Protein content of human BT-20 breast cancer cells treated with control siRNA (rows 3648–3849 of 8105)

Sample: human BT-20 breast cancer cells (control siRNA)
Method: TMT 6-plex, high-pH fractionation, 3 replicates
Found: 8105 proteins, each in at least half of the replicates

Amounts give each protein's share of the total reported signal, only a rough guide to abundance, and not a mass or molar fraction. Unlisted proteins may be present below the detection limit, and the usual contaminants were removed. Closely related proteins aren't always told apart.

{"gene_name": "WIPI2", "description": "WD repeat domain phosphoinositide-interacting protein 2", "amount (ppm)": 52}
{"gene_name": "CKAP2L", "description": "Cytoskeleton-associated protein 2-like", "amount (ppm)": 52}
{"gene_name": "MAN2B2", "description": "Epididymis-specific alpha-mannosidase", "amount (ppm)": 52}
{"gene_name": "GDAP2", "description": "Ganglioside-induced differentiation-associated protein 2", "amount (ppm)": 52}
{"gene_name": "COG5", "description": "Conserved oligomeric Golgi complex subunit 5", "amount (ppm)": 52}
{"gene_name": "MAPK13", "description": "Mitogen-activated protein kinase 13", "amount (ppm)": 52}
{"gene_name": "BRD3", "description": "Bromodomain-containing protein 3", "amount (ppm)": 52}
{"gene_name": "PQBP1", "description": "Polyglutamine-binding protein 1", "amount (ppm)": 51}
{"gene_name": "TMEM237", "description": "Transmembrane protein 237", "amount (ppm)": 51}
{"gene_name": "VTI1B", "description": "Vesicle transport through interaction with t-SNAREs homolog 1B", "amount (ppm)": 51}
{"gene_name": "ZC3H7B", "description": "Zinc finger CCCH domain-containing protein 7B", "amount (ppm)": 51}
{"gene_name": "CWC22", "description": "Pre-mRNA-splicing factor CWC22 homolog", "amount (ppm)": 51}
{"gene_name": "NDUFA8", "description": "NADH dehydrogenase [ubiquinone] 1 alpha subcomplex subunit 8", "amount (ppm)": 51}
{"gene_name": "SUOX", "description": "Sulfite oxidase, mitochondrial", "amount (ppm)": 51}
{"gene_name": "FAM210A", "description": "Protein FAM210A", "amount (ppm)": 51}
{"gene_name": "MED14", "description": "Mediator of RNA polymerase II transcription subunit 14", "amount (ppm)": 51}
{"gene_name": "SLC30A1", "description": "Proton-coupled zinc antiporter SLC30A1", "amount (ppm)": 51}
{"gene_name": "COQ9", "description": "Ubiquinone biosynthesis protein COQ9, mitochondrial", "amount (ppm)": 51}
{"gene_name": "NRP1", "description": "Neuropilin-1", "amount (ppm)": 51}
{"gene_name": "N4BP1", "description": "NEDD4-binding protein 1", "amount (ppm)": 51}
{"gene_name": "SEC61B", "description": "Protein transport protein Sec61 subunit beta", "amount (ppm)": 51}
{"gene_name": "COX6C", "description": "Cytochrome c oxidase subunit 6C", "amount (ppm)": 51}
{"gene_name": "TXNDC9", "description": "Thioredoxin domain-containing protein 9", "amount (ppm)": 51}
{"gene_name": "POLD2", "description": "DNA polymerase delta subunit 2", "amount (ppm)": 51}
{"gene_name": "TIMM10", "description": "Mitochondrial import inner membrane translocase subunit Tim10", "amount (ppm)": 51}
{"gene_name": "SCAF8", "description": "SR-related and CTD-associated factor 8", "amount (ppm)": 51}
{"gene_name": "TBC1D10A", "description": "TBC1 domain family member 10A", "amount (ppm)": 51}
{"gene_name": "ATAD2B", "description": "ATPase family AAA domain-containing protein 2B", "amount (ppm)": 51}
{"gene_name": "GABPA", "description": "GA-binding protein alpha chain", "amount (ppm)": 51}
{"gene_name": "STX6", "description": "Syntaxin-6", "amount (ppm)": 51}
{"gene_name": "PYCR3", "description": "Pyrroline-5-carboxylate reductase 3", "amount (ppm)": 51}
{"gene_name": "MMGT1", "description": "ER membrane protein complex subunit 5", "amount (ppm)": 51}
{"gene_name": "RXRA", "description": "Retinoic acid receptor RXR-alpha", "amount (ppm)": 51}
{"gene_name": "SLC9A1", "description": "Sodium/hydrogen exchanger 1", "amount (ppm)": 51}
{"gene_name": "ACADSB", "description": "Short/branched chain specific acyl-CoA dehydrogenase, mitochondrial", "amount (ppm)": 51}
{"gene_name": "H0YIV9", "description": "Glutamyl-tRNA(Gln) amidotransferase subunit C, mitochondrial", "amount (ppm)": 51}
{"gene_name": "TDRKH", "description": "Tudor and KH domain-containing protein", "amount (ppm)": 51}
{"gene_name": "CERT1", "description": "Ceramide transfer protein", "amount (ppm)": 51}
{"gene_name": "FAM111B", "description": "Serine protease FAM111B", "amount (ppm)": 51}
{"gene_name": "MRPL30", "description": "Large ribosomal subunit protein uL30m", "amount (ppm)": 51}
{"gene_name": "PAFAH1B2", "description": "Platelet-activating factor acetylhydrolase IB subunit alpha2", "amount (ppm)": 51}
{"gene_name": "CHEK2", "description": "Serine/threonine-protein kinase Chk2", "amount (ppm)": 50}
{"gene_name": "CDK5RAP2", "description": "CDK5 regulatory subunit-associated protein 2", "amount (ppm)": 50}
{"gene_name": "EMSY", "description": "BRCA2-interacting transcriptional repressor EMSY", "amount (ppm)": 50}
{"gene_name": "RFX5", "description": "DNA-binding protein RFX5", "amount (ppm)": 50}
{"gene_name": "SH3GLB1", "description": "Endophilin-B1", "amount (ppm)": 50}
{"gene_name": "GABARAP", "description": "Gamma-aminobutyric acid receptor-associated protein", "amount (ppm)": 50}
{"gene_name": "RBMS1", "description": "RNA-binding motif, single-stranded-interacting protein 1", "amount (ppm)": 50}
{"gene_name": "QTRT2", "description": "Queuine tRNA-ribosyltransferase accessory subunit 2", "amount (ppm)": 50}
{"gene_name": "COA7", "description": "Cytochrome c oxidase assembly factor 7", "amount (ppm)": 50}
{"gene_name": "NDUFS7", "description": "NADH dehydrogenase [ubiquinone] iron-sulfur protein 7, mitochondrial", "amount (ppm)": 50}
{"gene_name": "CREB1", "description": "Cyclic AMP-responsive element-binding protein 1", "amount (ppm)": 50}
{"gene_name": "FAAH", "description": "Fatty-acid amide hydrolase 1", "amount (ppm)": 50}
{"gene_name": "RINT1", "description": "RAD50-interacting protein 1", "amount (ppm)": 50}
{"gene_name": "ZNF622", "description": "Cytoplasmic 60S subunit biogenesis factor ZNF622", "amount (ppm)": 50}
{"gene_name": "NDE1", "description": "Nuclear distribution protein nudE homolog 1", "amount (ppm)": 50}
{"gene_name": "PPP6C", "description": "Serine/threonine-protein phosphatase 6 catalytic subunit", "amount (ppm)": 50}
{"gene_name": "MXRA5", "description": "Matrix-remodeling-associated protein 5", "amount (ppm)": 50}
{"gene_name": "KIF21A", "description": "Kinesin-like protein KIF21A", "amount (ppm)": 50}
{"gene_name": "LMF2", "description": "Lipase maturation factor 2", "amount (ppm)": 50}
{"gene_name": "PDLIM2", "description": "PDZ and LIM domain protein 2", "amount (ppm)": 50}
{"gene_name": "RALGAPA1", "description": "Ral GTPase-activating protein subunit alpha-1", "amount (ppm)": 50}
{"gene_name": "ZMYND11", "description": "Zinc finger MYND domain-containing protein 11", "amount (ppm)": 50}
{"gene_name": "OXSR1", "description": "Serine/threonine-protein kinase OSR1", "amount (ppm)": 50}
{"gene_name": "HSPB8", "description": "Heat shock protein beta-8", "amount (ppm)": 50}
{"gene_name": "UCK2", "description": "Uridine-cytidine kinase 2", "amount (ppm)": 50}
{"gene_name": "MINPP1", "description": "Multiple inositol polyphosphate phosphatase 1", "amount (ppm)": 50}
{"gene_name": "MRPS33", "description": "Small ribosomal subunit protein mS33", "amount (ppm)": 50}
{"gene_name": "DCAF7", "description": "DDB1- and CUL4-associated factor 7", "amount (ppm)": 50}
{"gene_name": "STAT2", "description": "Signal transducer and activator of transcription 2", "amount (ppm)": 50}
{"gene_name": "VPS36", "description": "Vacuolar protein-sorting-associated protein 36", "amount (ppm)": 50}
{"gene_name": "RAD23A", "description": "UV excision repair protein RAD23 homolog A", "amount (ppm)": 50}
{"gene_name": "DNAJC16", "description": "DnaJ homolog subfamily C member 16", "amount (ppm)": 50}
{"gene_name": "NDUFA2", "description": "NADH dehydrogenase [ubiquinone] 1 alpha subcomplex subunit 2", "amount (ppm)": 50}
{"gene_name": "ISCU", "description": "Iron-sulfur cluster assembly enzyme ISCU", "amount (ppm)": 50}
{"gene_name": "NT5C2", "description": "Cytosolic purine 5'-nucleotidase", "amount (ppm)": 50}
{"gene_name": "VTI1A", "description": "Vesicle transport through interaction with t-SNAREs homolog 1A", "amount (ppm)": 50}
{"gene_name": "PPT1", "description": "Palmitoyl-protein thioesterase 1", "amount (ppm)": 49}
{"gene_name": "MTHFS", "description": "5-formyltetrahydrofolate cyclo-ligase", "amount (ppm)": 49}
{"gene_name": "HSPA13", "description": "Heat shock 70 kDa protein 13", "amount (ppm)": 49}
{"gene_name": "MECR", "description": "Enoyl-[acyl-carrier-protein] reductase, mitochondrial", "amount (ppm)": 49}
{"gene_name": "MTNAP1", "description": "Mitochondrial nucleoid-associated protein 1", "amount (ppm)": 49}
{"gene_name": "MPHOSPH6", "description": "M-phase phosphoprotein 6", "amount (ppm)": 49}
{"gene_name": "JMJD6", "description": "Bifunctional arginine demethylase and lysyl-hydroxylase JMJD6", "amount (ppm)": 49}
{"gene_name": "INTS2", "description": "Integrator complex subunit 2", "amount (ppm)": 49}
{"gene_name": "TONSL", "description": "Tonsoku-like protein", "amount (ppm)": 49}
{"gene_name": "MT-CO2", "description": "Cytochrome c oxidase subunit 2", "amount (ppm)": 49}
{"gene_name": "MYO5B", "description": "Unconventional myosin-Vb", "amount (ppm)": 49}
{"gene_name": "MTR", "description": "Methionine synthase", "amount (ppm)": 49}
{"gene_name": "RRP7A", "description": "Ribosomal RNA-processing protein 7 homolog A", "amount (ppm)": 49}
{"gene_name": "MAGEA3", "description": "Melanoma-associated antigen 3", "amount (ppm)": 49}
{"gene_name": "THOC6", "description": "THO complex subunit 6", "amount (ppm)": 49}
{"gene_name": "ATP13A3", "description": "Polyamine-transporting ATPase 13A3", "amount (ppm)": 49}
{"gene_name": "VPS39", "description": "Vam6/Vps39-like protein", "amount (ppm)": 49}
{"gene_name": "COA3", "description": "Cytochrome c oxidase assembly factor 3 homolog, mitochondrial", "amount (ppm)": 49}
{"gene_name": "EARS2", "description": "Nondiscriminating glutamyl-tRNA synthetase EARS2, mitochondrial", "amount (ppm)": 49}
{"gene_name": "OBSL1", "description": "Obscurin-like protein 1", "amount (ppm)": 49}
{"gene_name": "SNX8", "description": "Sorting nexin-8", "amount (ppm)": 49}
{"gene_name": "MPC2", "description": "Mitochondrial pyruvate carrier 2", "amount (ppm)": 49}
{"gene_name": "POM121C", "description": "Nuclear envelope pore membrane protein POM 121C", "amount (ppm)": 49}
{"gene_name": "CDC42EP4", "description": "Cdc42 effector protein 4", "amount (ppm)": 49}
{"gene_name": "KLC3", "description": "Kinesin light chain 3", "amount (ppm)": 49}
{"gene_name": "SRGAP1", "description": "SLIT-ROBO Rho GTPase-activating protein 1", "amount (ppm)": 49}
{"gene_name": "MRPS17", "description": "28S ribosomal protein S17, mitochondrial", "amount (ppm)": 49}
{"gene_name": "FARP2", "description": "FERM, ARHGEF and pleckstrin domain-containing protein 2", "amount (ppm)": 49}
{"gene_name": "GABARAPL1", "description": "Gamma-aminobutyric acid receptor-associated protein-like 1", "amount (ppm)": 49}
{"gene_name": "CIRBP", "description": "Cold-inducible RNA-binding protein", "amount (ppm)": 49}
{"gene_name": "KDM1B", "description": "Lysine-specific histone demethylase 2", "amount (ppm)": 49}
{"gene_name": "APOOL", "description": "MICOS complex subunit MIC27", "amount (ppm)": 49}
{"gene_name": "NCOA3", "description": "Nuclear receptor coactivator 3", "amount (ppm)": 48}
{"gene_name": "UBXN6", "description": "UBX domain-containing protein 6", "amount (ppm)": 48}
{"gene_name": "DHX57", "description": "Putative ATP-dependent RNA helicase DHX57", "amount (ppm)": 48}
{"gene_name": "TOR1B", "description": "Torsin-1B", "amount (ppm)": 48}
{"gene_name": "FAHD2A", "description": "Oxaloacetate tautomerase FAHD2A, mitochondrial", "amount (ppm)": 48}
{"gene_name": "ATP2B1", "description": "Plasma membrane calcium-transporting ATPase 1", "amount (ppm)": 48}
{"gene_name": "MAP3K7", "description": "Mitogen-activated protein kinase kinase kinase 7", "amount (ppm)": 48}
{"gene_name": "SORD", "description": "Sorbitol dehydrogenase", "amount (ppm)": 48}
{"gene_name": "PDE4DIP", "description": "Myomegalin", "amount (ppm)": 48}
{"gene_name": "COG6", "description": "Conserved oligomeric Golgi complex subunit 6", "amount (ppm)": 48}
{"gene_name": "LSM6", "description": "U6 snRNA-associated Sm-like protein LSm6", "amount (ppm)": 48}
{"gene_name": "SCFD2", "description": "Sec1 family domain-containing protein 2", "amount (ppm)": 48}
{"gene_name": "PHKA2", "description": "Phosphorylase b kinase regulatory subunit alpha, liver isoform", "amount (ppm)": 48}
{"gene_name": "H2AC21", "description": "Histone H2A type 2-B", "amount (ppm)": 48}
{"gene_name": "TAOK3", "description": "Serine/threonine-protein kinase TAO3", "amount (ppm)": 48}
{"gene_name": "CC2D1B", "description": "Coiled-coil and C2 domain-containing protein 1B", "amount (ppm)": 48}
{"gene_name": "HDAC3", "description": "Histone deacetylase 3", "amount (ppm)": 48}
{"gene_name": "POLA2", "description": "DNA polymerase alpha subunit B", "amount (ppm)": 48}
{"gene_name": "EXOSC2", "description": "Exosome complex component RRP4", "amount (ppm)": 48}
{"gene_name": "ALG9", "description": "Alpha-1,2-mannosyltransferase ALG9", "amount (ppm)": 48}
{"gene_name": "QSOX1", "description": "Sulfhydryl oxidase 1", "amount (ppm)": 48}
{"gene_name": "ARMC1", "description": "Armadillo repeat-containing protein 1", "amount (ppm)": 48}
{"gene_name": "KDM5C", "description": "Lysine-specific demethylase 5C", "amount (ppm)": 48}
{"gene_name": "OGA", "description": "Protein O-GlcNAcase", "amount (ppm)": 48}
{"gene_name": "GTPBP6", "description": "Putative GTP-binding protein 6", "amount (ppm)": 48}
{"gene_name": "COBLL1", "description": "Cordon-bleu protein-like 1", "amount (ppm)": 48}
{"gene_name": "SLAIN2", "description": "SLAIN motif-containing protein 2", "amount (ppm)": 48}
{"gene_name": "CLCN3", "description": "H(+)/Cl(-) exchange transporter 3", "amount (ppm)": 48}
{"gene_name": "TRAPPC6B", "description": "Trafficking protein particle complex subunit 6B", "amount (ppm)": 48}
{"gene_name": "BRWD1", "description": "Bromodomain and WD repeat-containing protein 1", "amount (ppm)": 48}
{"gene_name": "SDF2L1", "description": "Stromal cell-derived factor 2-like protein 1", "amount (ppm)": 48}
{"gene_name": "MRPL43", "description": "Large ribosomal subunit protein mL43", "amount (ppm)": 48}
{"gene_name": "SDC4", "description": "Syndecan-4", "amount (ppm)": 48}
{"gene_name": "RCOR3", "description": "REST corepressor 3", "amount (ppm)": 48}
{"gene_name": "ATPAF2", "description": "ATP synthase mitochondrial F1 complex assembly factor 2", "amount (ppm)": 48}
{"gene_name": "PHAX", "description": "Phosphorylated adapter RNA export protein", "amount (ppm)": 48}
{"gene_name": "BRCA1", "description": "Breast cancer type 1 susceptibility protein", "amount (ppm)": 48}
{"gene_name": "GAB1", "description": "GRB2-associated-binding protein 1", "amount (ppm)": 48}
{"gene_name": "S100A6", "description": "Protein S100-A6", "amount (ppm)": 48}
{"gene_name": "TIMM21", "description": "Mitochondrial import inner membrane translocase subunit Tim21", "amount (ppm)": 48}
{"gene_name": "NHLRC2", "description": "NHL repeat-containing protein 2", "amount (ppm)": 48}
{"gene_name": "ZNF160", "description": "Zinc finger protein 160", "amount (ppm)": 48}
{"gene_name": "ACP2", "description": "Lysosomal acid phosphatase", "amount (ppm)": 48}
{"gene_name": "GTF2B", "description": "Transcription initiation factor IIB", "amount (ppm)": 48}
{"gene_name": "OXNAD1", "description": "Oxidoreductase NAD-binding domain-containing protein 1", "amount (ppm)": 48}
{"gene_name": "SEP15", "description": "15 kDa selenoprotein", "amount (ppm)": 48}
{"gene_name": "SF3B5", "description": "Splicing factor 3B subunit 5", "amount (ppm)": 48}
{"gene_name": "ERI1", "description": "3'-5' exoribonuclease 1", "amount (ppm)": 48}
{"gene_name": "LOXL2", "description": "Lysyl oxidase homolog 2", "amount (ppm)": 48}
{"gene_name": "SMG5", "description": "Nonsense-mediated mRNA decay factor SMG5", "amount (ppm)": 48}
{"gene_name": "CLP1", "description": "Polyribonucleotide 5'-hydroxyl-kinase Clp1", "amount (ppm)": 48}
{"gene_name": "PHKG2", "description": "Phosphorylase b kinase gamma catalytic chain, liver/testis isoform", "amount (ppm)": 48}
{"gene_name": "STAU2", "description": "Double-stranded RNA-binding protein Staufen homolog 2", "amount (ppm)": 48}
{"gene_name": "RSRC1", "description": "Serine/Arginine-related protein 53", "amount (ppm)": 48}
{"gene_name": "ATM", "description": "Serine-protein kinase ATM", "amount (ppm)": 48}
{"gene_name": "CBR4", "description": "3-oxoacyl-[acyl-carrier-protein] reductase", "amount (ppm)": 47}
{"gene_name": "MICOS13", "description": "MICOS complex subunit MIC13", "amount (ppm)": 47}
{"gene_name": "DIMT1", "description": "Dimethyladenosine transferase", "amount (ppm)": 47}
{"gene_name": "UBE4B", "description": "Ubiquitin conjugation factor E4 B", "amount (ppm)": 47}
{"gene_name": "INTS8", "description": "Integrator complex subunit 8", "amount (ppm)": 47}
{"gene_name": "TOX4", "description": "TOX high mobility group box family member 4", "amount (ppm)": 47}
{"gene_name": "LSM12", "description": "Protein LSM12", "amount (ppm)": 47}
{"gene_name": "PELO", "description": "Protein pelota homolog", "amount (ppm)": 47}
{"gene_name": "POLR3C", "description": "DNA-directed RNA polymerase III subunit RPC3", "amount (ppm)": 47}
{"gene_name": "CDR2L", "description": "Cerebellar degeneration-related protein 2-like", "amount (ppm)": 47}
{"gene_name": "MYORG", "description": "Myogenesis-regulating glycosidase", "amount (ppm)": 47}
{"gene_name": "FARP1", "description": "FERM, ARHGEF and pleckstrin domain-containing protein 1", "amount (ppm)": 47}
{"gene_name": "ETV6", "description": "Transcription factor ETV6", "amount (ppm)": 47}
{"gene_name": "XIAP", "description": "E3 ubiquitin-protein ligase XIAP", "amount (ppm)": 47}
{"gene_name": "TTC17", "description": "Tetratricopeptide repeat protein 17", "amount (ppm)": 47}
{"gene_name": "PON2", "description": "Serum paraoxonase/arylesterase 2", "amount (ppm)": 47}
{"gene_name": "JUNB", "description": "Transcription factor JunB", "amount (ppm)": 47}
{"gene_name": "KMT2C", "description": "Histone-lysine N-methyltransferase 2C", "amount (ppm)": 47}
{"gene_name": "ZNF106", "description": "Zinc finger protein 106", "amount (ppm)": 47}
{"gene_name": "CCPG1", "description": "Cell cycle progression protein 1", "amount (ppm)": 47}
{"gene_name": "CSNK1G2", "description": "Casein kinase I isoform gamma-2", "amount (ppm)": 47}
{"gene_name": "NLE1", "description": "Notchless protein homolog 1", "amount (ppm)": 47}
{"gene_name": "OTUD7B", "description": "OTU domain-containing protein 7B", "amount (ppm)": 47}
{"gene_name": "PRR11", "description": "Proline-rich protein 11", "amount (ppm)": 47}
{"gene_name": "CAMLG", "description": "Guided entry of tail-anchored proteins factor CAMLG", "amount (ppm)": 47}
{"gene_name": "UBE2Z", "description": "Ubiquitin-conjugating enzyme E2 Z", "amount (ppm)": 47}
{"gene_name": "WDR48", "description": "WD repeat-containing protein 48", "amount (ppm)": 47}
{"gene_name": "HELZ", "description": "Probable helicase with zinc finger domain", "amount (ppm)": 47}
{"gene_name": "CDCA8", "description": "Borealin", "amount (ppm)": 47}
{"gene_name": "TPRKB", "description": "EKC/KEOPS complex subunit TPRKB", "amount (ppm)": 47}
{"gene_name": "CTSB", "description": "Cathepsin B", "amount (ppm)": 47}
{"gene_name": "PRMT3", "description": "Protein arginine N-methyltransferase 3", "amount (ppm)": 47}
{"gene_name": "ATP5ME", "description": "ATP synthase F(0) complex subunit e, mitochondrial", "amount (ppm)": 47}
{"gene_name": "NECTIN2", "description": "Nectin-2", "amount (ppm)": 47}
{"gene_name": "PLA2G15", "description": "Lysosomal phospholipase A and acyltransferase", "amount (ppm)": 47}
{"gene_name": "SPC25", "description": "Kinetochore protein Spc25", "amount (ppm)": 47}
{"gene_name": "SPAG1", "description": "Sperm-associated antigen 1", "amount (ppm)": 47}
{"gene_name": "INTS10", "description": "Integrator complex subunit 10", "amount (ppm)": 47}